## PNPLA3 I148M knock-in versus wild-type PNPLA3 in human Hep3B hepatoma cells [1-192 of 384]

PNPLA3 is a lipid droplet-associated patatin-like phospholipase, and its I148M variant is the strongest known inherited risk factor for fatty liver disease (MASLD). The Ile148Met change was introduced by CRISPR into the endogenous PNPLA3 gene of Hep3B human hepatoma cells. Both the mutant and wild-type lines also carry a small luminescent HiBiT tag on the endogenous protein. Whole-cell proteomes of the two lines were compared under basal culture conditions without added fatty acid.

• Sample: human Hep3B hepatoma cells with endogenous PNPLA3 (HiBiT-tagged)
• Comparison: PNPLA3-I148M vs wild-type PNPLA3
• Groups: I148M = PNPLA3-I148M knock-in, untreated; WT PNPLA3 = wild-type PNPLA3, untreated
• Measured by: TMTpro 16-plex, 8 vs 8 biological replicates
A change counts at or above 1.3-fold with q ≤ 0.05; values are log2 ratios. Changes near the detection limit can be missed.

Of 6695 proteins tested, 162 were higher and 222 lower in “I148M” than in “WT PNPLA3”.

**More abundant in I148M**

| Symbol | Protein id | Protein name | Log2 fold change |
| --- | --- | --- | --- |
| UCHL1 | P09936 | Ubiquitin carboxyl-terminal hydrolase isozyme L1 | +2.1 |
| DCTPP1 | Q9H773 | dCTP pyrophosphatase 1 | +1.8 |
| CTHRC1 | Q96CG8 | Collagen triple helix repeat-containing protein 1 | +1.7 |
| AKR1C1 | Q04828 | Aldo-keto reductase family 1 member C1 | +1.5 |
| HMGA2 | F5H2U8 | High mobility group protein HMGI-C | +1.4 |
| SLC4A4 | Q9Y6R1 | Electrogenic sodium bicarbonate cotransporter 1 | +1.2 |
| PHGDH | O43175 | D-3-phosphoglycerate dehydrogenase | +1.2 |
| GJA1 | P17302 | Gap junction alpha-1 protein | +1.1 |
| ANXA13 | P27216 | Annexin A13 | +1.0 |
| PKIB | Q9C010 | cAMP-dependent protein kinase inhibitor beta | +0.9 |
| FUOM | A2VDF0 | Fucose mutarotase | +0.9 |
| ACSS3 | A0A0B4J1R2 | Acyl-CoA synthetase short-chain family member 3, mitochondrial | +0.8 |
| GGH | Q92820 | Gamma-glutamyl hydrolase | +0.8 |
| ANXA1 | P04083 | Annexin A1 | +0.8 |
| IGF2R | P11717 | Cation-independent mannose-6-phosphate receptor | +0.8 |
| PBDC1 | Q9BVG4 | Protein PBDC1 | +0.8 |
| HMGN5 | P82970 | High mobility group nucleosome-binding domain-containing protein 5 | +0.7 |
| SORT1 | Q99523 | Sortilin | +0.7 |
| BIRC5 | O15392 | Baculoviral IAP repeat-containing protein 5 | +0.7 |
| P3H3 | Q8IVL6 | Prolyl 3-hydroxylase 3 | +0.7 |
| S100A6 | P06703 | Protein S100-A6 | +0.7 |
| ALDH1A1 | P00352 | Aldehyde dehydrogenase 1A1 | +0.7 |
| NDUFAF6 | Q330K2 | NADH dehydrogenase (ubiquinone) complex I, assembly factor 6 | +0.7 |
| TPM1 | P09493 | Tropomyosin alpha-1 chain | +0.7 |
| RIDA | P52758 | 2-iminobutanoate/2-iminopropanoate deaminase | +0.7 |
| COTL1 | Q14019 | Coactosin-like protein | +0.7 |
| CCNB2 | O95067 | G2/mitotic-specific cyclin-B2 | +0.7 |
| PRKDC | P78527 | DNA-dependent protein kinase catalytic subunit | +0.7 |
| ERI1 | E5RIV7 | 3'-5' exoribonuclease 1 | +0.6 |
| TPX2 | Q9ULW0 | Targeting protein for Xklp2 | +0.6 |
| TOP2A | P11388 | DNA topoisomerase 2-alpha | +0.6 |
| ATP6V1B2 | P21281 | V-type proton ATPase subunit B, brain isoform | +0.6 |
| BMP1 | P13497 | Bone morphogenetic protein 1 | +0.6 |
| KRT18 | P05783 | Keratin, type I cytoskeletal 18 | +0.6 |
| CRLF1 | O75462 | Cytokine receptor-like factor 1 | +0.6 |
| TRMT61B | Q9BVS5 | tRNA (adenine(58)-N(1))-methyltransferase, mitochondrial | +0.6 |
| SLC39A7 | A2AAT0 | Zinc transporter SLC39A7 | +0.6 |
| CCAR2 | Q8N163 | Cell cycle and apoptosis regulator protein 2 | +0.6 |
| SLC4A7 | Q9Y6M7 | Sodium bicarbonate cotransporter 3 | +0.6 |
| RBMS2 | Q15434 | RNA-binding motif, single-stranded-interacting protein 2 | +0.6 |
| PALMD | S4R313 | Palmdelphin | +0.6 |
| TGFB1 | A0A499FJK2 | Transforming growth factor beta | +0.6 |
| HPGD | D6RHF8 | 15-hydroxyprostaglandin dehydrogenase | +0.6 |
| MANBA | A0A2R8Y524 | Beta-mannosidase | +0.6 |
| PVR | A0A0A0MSA9 | Poliovirus receptor | +0.6 |
| NT5E | P21589 | 5'-nucleotidase | +0.6 |
| NDUFA4 | O00483 | Cytochrome c oxidase subunit NDUFA4 | +0.6 |
| AGO1 | Q5TA58 | Protein argonaute-1 | +0.6 |
| CPQ | Q9Y646 | Carboxypeptidase Q | +0.5 |
| RBPMS | B4E3T4 | HCG2043421, isoform CRA_c | +0.5 |
| MED27 | Q6P2C8 | Mediator of RNA polymerase II transcription subunit 27 | +0.5 |
| SLC1A5 | Q15758 | Neutral amino acid transporter B(0) | +0.5 |
| KRT8 | P05787 | Keratin, type II cytoskeletal 8 | +0.5 |
| ASPH | Q12797 | Aspartyl/asparaginyl beta-hydroxylase | +0.5 |
| MTHFD1L | B7ZM99 | MTHFD1L protein | +0.5 |
| QSOX2 | Q6ZRP7 | Sulfhydryl oxidase 2 | +0.5 |
| SNTB1 | Q13884 | Beta-1-syntrophin | +0.5 |
| COX7C | P15954 | Cytochrome c oxidase subunit 7C, mitochondrial | +0.5 |
| SULT1C4 | O75897 | Sulfotransferase 1C4 | +0.5 |
| CCNB1 | P14635 | G2/mitotic-specific cyclin-B1 | +0.5 |
| SEMA3A | Q14563 | Semaphorin-3A | +0.5 |
| SDHAF3 | Q9NRP4 | Succinate dehydrogenase assembly factor 3, mitochondrial | +0.5 |
| PTK7 | Q13308 | Inactive tyrosine-protein kinase 7 | +0.5 |
| SLC38A1 | Q9H2H9 | Sodium-coupled neutral amino acid symporter 1 | +0.5 |
| SELENOH | Q8IZQ5 | Selenoprotein H | +0.5 |
| RMND1 | A0A2R8Y4J4 | Required for meiotic nuclear division protein 1 homolog | +0.5 |
| ACAD10 | Q6JQN1 | Acyl-CoA dehydrogenase family member 10 | +0.5 |
| ATP6V1G1 | O75348 | V-type proton ATPase subunit G 1 | +0.5 |
| NASP | P49321 | Nuclear autoantigenic sperm protein | +0.5 |
| SULT1C2 | B8ZZF7 | Sulfotransferase | +0.5 |
| NMNAT1 | Q9HAN9 | Nicotinamide/nicotinic acid mononucleotide adenylyltransferase 1 | +0.5 |
| ATP2B1 | P20020 | Plasma membrane calcium-transporting ATPase 1 | +0.5 |
| BPNT2 | Q9NX62 | Golgi-resident adenosine 3',5'-bisphosphate 3'-phosphatase | +0.5 |
| ERLIN2 | E5RHW4 | Erlin-2 | +0.5 |
| NUSAP1 | Q9BXS6 | Nucleolar and spindle-associated protein 1 | +0.5 |
| H1-2 | P16403 | Histone H1.2 | +0.5 |
| CEP162 | Q5TB80 | Centrosomal protein of 162 kDa | +0.5 |
| CYC1 | P08574 | Cytochrome c1, heme protein, mitochondrial | +0.5 |
| GPT2 | Q8TD30 | Alanine aminotransferase 2 | +0.5 |
| POLR1G | O15446 | DNA-directed RNA polymerase I subunit RPA34 | +0.5 |
| CLU | P10909 | Clusterin | +0.5 |
| GLIPR2 | Q9H4G4 | Golgi-associated plant pathogenesis-related protein 1 | +0.5 |
| TCF25 | Q9BQ70 | Ribosome quality control complex subunit TCF25 | +0.5 |
| ASNS | P08243 | Asparagine synthetase [glutamine-hydrolyzing] | +0.5 |
| DLGAP5 | Q15398 | Disks large-associated protein 5 | +0.5 |
| GTF2E2 | P29084 | Transcription initiation factor IIE subunit beta | +0.5 |
| HMGN4 | O00479 | High mobility group nucleosome-binding domain-containing protein 4 | +0.5 |
| OTULINL | Q9NUU6 | Inactive ubiquitin thioesterase OTULINL | +0.5 |
| E9PI62 | E9PI62 | Mitochondrial GTPase 1 | +0.5 |
| PHLDA1 | Q8WV24 | Pleckstrin homology-like domain family A member 1 | +0.5 |
| TYSND1 | Q2T9J0 | Peroxisomal leader peptide-processing protease | +0.5 |
| SLC16A1 | P53985 | Monocarboxylate transporter 1 | +0.5 |
| PCDHB2 | Q9Y5E7 | Protocadherin beta-2 | +0.5 |
| TMT1B | Q6UX53 | Thiol S-methyltransferase TMT1B | +0.5 |
| AKAP12 | Q02952 | A-kinase anchor protein 12 | +0.5 |
| WDR12 | Q9GZL7 | Ribosome biogenesis protein WDR12 | +0.5 |

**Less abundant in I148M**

| Gene | Protein id | Protein name | Log2 fold change |
| --- | --- | --- | --- |
| NQO1 | P15559 | NAD(P)H dehydrogenase [quinone] 1 | -2.3 |
| SH3BGRL | O75368 | Adapter SH3BGRL | -1.6 |
| S100A10 | P60903 | Protein S100-A10 | -1.5 |
| KRT7 | P08729 | Keratin, type II cytoskeletal 7 | -1.5 |
| ADIRF | Q15847 | Adipogenesis regulatory factor | -1.5 |
| FMO1 | Q01740 | Flavin-containing monooxygenase 1 | -1.2 |
| PDIA2 | Q13087 | Protein disulfide-isomerase A2 | -1.2 |
| ACSL1 | P33121 | Long-chain-fatty-acid--CoA ligase 1 | -1.2 |
| OLFML3 | Q9NRN5 | Olfactomedin-like protein 3 | -1.2 |
| ANGPTL8 | Q6UXH0 | Angiopoietin-like protein 8 | -1.1 |
| FADS2 | O95864 | Acyl-CoA 6-desaturase | -1.1 |
| CSRP1 | P21291 | Cysteine and glycine-rich protein 1 | -1.0 |
| LOXL4 | Q96JB6 | Lysyl oxidase homolog 4 | -1.0 |
| SIGIRR | Q6IA17 | Single Ig IL-1-related receptor | -1.0 |
| PDZK1 | Q5T2W1 | Na(+)/H(+) exchange regulatory cofactor NHE-RF3 | -1.0 |
| TGM2 | P21980 | Protein-glutamine gamma-glutamyltransferase 2 | -1.0 |
| CD99 | A0A096LP69 | CD99 antigen | -1.0 |
| OAS3 | Q9Y6K5 | 2'-5'-oligoadenylate synthase 3 | -0.9 |
| SFT2D2 | O95562 | Vesicle transport protein SFT2B | -0.9 |
| CTSS | P25774 | Cathepsin S | -0.9 |
| NTS | P30990 | Neurotensin/neuromedin N | -0.9 |
| NID1 | P14543 | Nidogen-1 | -0.9 |
| ACOX3 | O15254 | Peroxisomal acyl-coenzyme A oxidase 3 | -0.9 |
| AHNAK | Q09666 | Neuroblast differentiation-associated protein AHNAK | -0.9 |
| CASZ1 | Q86V15 | Zinc finger protein castor homolog 1 | -0.9 |
| HSD11B2 | P80365 | 11-beta-hydroxysteroid dehydrogenase type 2 | -0.8 |
| FBRSL1 | A0A3B3IRR3 | Fibrosin-1-like protein | -0.8 |
| CAPG | P40121 | Macrophage-capping protein | -0.8 |
| CPT1A | P50416 | Carnitine O-palmitoyltransferase 1, liver isoform | -0.8 |
| GLUL | A0A2R8YDT1 | Glutamine synthetase | -0.8 |
| IRS2 | Q9Y4H2 | Insulin receptor substrate 2 | -0.8 |
| H1-1 | Q02539 | Histone H1.1 | -0.8 |
| MBNL3 | B1AKI6 | Muscleblind-like protein 3 | -0.8 |
| DUSP23 | Q9BVJ7 | Dual specificity protein phosphatase 23 | -0.8 |
| PKLR | P30613 | Pyruvate kinase PKLR | -0.8 |
| NUDT16 | Q96DE0 | U8 snoRNA-decapping enzyme | -0.7 |
| SHD | M0QYZ4 | SH2 domain-containing adapter protein D | -0.7 |
| CPM | P14384 | Carboxypeptidase M | -0.7 |
| CAVIN1 | Q6NZI2 | Caveolae-associated protein 1 | -0.7 |
| CRYAB | P02511 | Alpha-crystallin B chain | -0.7 |
| GOLM1 | Q8NBJ4 | Golgi membrane protein 1 | -0.7 |
| HNMT | P50135 | Histamine N-methyltransferase | -0.7 |
| STMN1 | P16949 | Stathmin | -0.7 |
| CAVIN2 | O95810 | Caveolae-associated protein 2 | -0.7 |
| TRPV4 | Q9HBA0 | Transient receptor potential cation channel subfamily V member 4 | -0.7 |
| ABHD17A | Q96GS6 | Alpha/beta hydrolase domain-containing protein 17A | -0.7 |
| C3 | P01024 | Complement C3 | -0.7 |
| STK39 | Q9UEW8 | STE20/SPS1-related proline-alanine-rich protein kinase | -0.7 |
| SFN | P31947 | 14-3-3 protein sigma | -0.7 |
| NENF | Q9UMX5 | Neudesin | -0.7 |
| PYCARD | Q9ULZ3 | Apoptosis-associated speck-like protein containing a CARD | -0.7 |
| LPIN3 | Q9BQK8 | Phosphatidate phosphatase LPIN3 | -0.7 |
| ORM2 | P19652 | Alpha-1-acid glycoprotein 2 | -0.7 |
| SLC16A3 | O15427 | Monocarboxylate transporter 4 | -0.7 |
| AKR1B10 | O60218 | Aldo-keto reductase family 1 member B10 | -0.6 |
| GM2A | P17900 | Ganglioside GM2 activator | -0.6 |
| LDHA | P00338 | L-lactate dehydrogenase A chain | -0.6 |
| MTARC2 | Q969Z3 | Mitochondrial amidoxime reducing component 2 | -0.6 |
| SLBP | Q14493 | Histone RNA hairpin-binding protein | -0.6 |
| PARVA | Q9NVD7 | Alpha-parvin | -0.6 |
| ABCD1 | P33897 | ATP-binding cassette sub-family D member 1 | -0.6 |
| TRIM47 | Q96LD4 | E3 ubiquitin-protein ligase TRIM47 | -0.6 |
| ASGR1 | P07306 | Asialoglycoprotein receptor 1 | -0.6 |
| SERPINF1 | P36955 | Pigment epithelium-derived factor | -0.6 |
| EPS8L2 | Q9H6S3 | Epidermal growth factor receptor kinase substrate 8-like protein 2 | -0.6 |
| UAP1L1 | Q3KQV9 | UDP-N-acetylhexosamine pyrophosphorylase-like protein 1 | -0.6 |
| AMPD3 | E9PKC5 | AMP deaminase | -0.6 |
| SLC35A2 | P78381 | UDP-galactose translocator | -0.6 |
| PTGDS | P41222 | Prostaglandin-H2 D-isomerase | -0.6 |
| CD151 | P48509 | CD151 antigen | -0.6 |
| CAT | P04040 | Catalase | -0.6 |
| SLC43A3 | Q8NBI5 | Equilibrative nucleobase transporter 1 | -0.6 |
| AKT1 | P31749 | RAC-alpha serine/threonine-protein kinase | -0.6 |
| CHST13 | Q8NET6 | Carbohydrate sulfotransferase 13 | -0.6 |
| CEBPA | P49715 | CCAAT/enhancer-binding protein alpha | -0.6 |
| C1orf198 | Q9H425 | Uncharacterized protein C1orf198 | -0.6 |
| IFI35 | P80217 | Interferon-induced 35 kDa protein | -0.6 |
| TOR4A | Q9NXH8 | Torsin-4A | -0.6 |
| GRK2 | P25098 | Beta-adrenergic receptor kinase 1 | -0.6 |
| SHC1 | P29353 | SHC-transforming protein 1 | -0.6 |
| GK3 | Q14409 | Glycerol kinase 3 | -0.6 |
| IGFBP3 | B3KWK7 | Insulin-like growth factor binding protein 3, isoform CRA_b | -0.6 |
| DESI2 | Q9BSY9 | Deubiquitinase DESI2 | -0.6 |
| NR2F6 | P10588 | Nuclear receptor subfamily 2 group F member 6 | -0.6 |
| ALDH5A1 | P51649 | Succinate-semialdehyde dehydrogenase, mitochondrial | -0.6 |
| CES2 | O00748 | Cocaine esterase | -0.5 |
| HMGCS1 | Q01581 | Hydroxymethylglutaryl-CoA synthase, cytoplasmic | -0.5 |
| FADS1 | A0A0A0MR51 | Acyl-CoA (8-3)-desaturase | -0.5 |
| BLVRA | P53004 | Biliverdin reductase A | -0.5 |
| CRYL1 | Q9Y2S2 | Lambda-crystallin homolog | -0.5 |
| MAP4K4 | G5E948 | Mitogen-activated protein kinase kinase kinase kinase 4 | -0.5 |
| CTSH | P09668 | Pro-cathepsin H | -0.5 |
| RNH1 | P13489 | Ribonuclease inhibitor | -0.5 |
| CHKA | P35790 | Choline kinase alpha | -0.5 |
| TCEA3 | S4R3M9 | Transcription elongation factor A protein 3 | -0.5 |
| CROT | C9J3D7 | Peroxisomal carnitine O-octanoyltransferase | -0.5 |

Several lipid-handling proteins are lower in the I148M cells, including ACSL1, FADS2, CPT1A, ACOX3, ANGPTL8 and the carbohydrate-responsive transcription factor MLXIPL. The largest individual shifts are UCHL1, which rises, and NQO1, which falls. Each genotype is a single edited cell line, so some differences could reflect clonal variation, although the study confirmed its top hits in parental cells and in additional clones.